**Mus musculus Kallikrein 1-related peptidase-like b4 (Klk1b4)**

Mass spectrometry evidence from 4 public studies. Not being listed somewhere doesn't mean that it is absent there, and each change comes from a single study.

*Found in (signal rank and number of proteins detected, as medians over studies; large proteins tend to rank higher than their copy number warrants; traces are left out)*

* submandibular gland — rank 14 of 3600 (1 study)
* saliva — rank 75 of 2700 (1 study)
* tear fluid — rank 390 of 1100 (1 study)

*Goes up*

* cerulein-induced acute pancreatitis vs sham — pancreas of mice — 1.6-fold (n=6)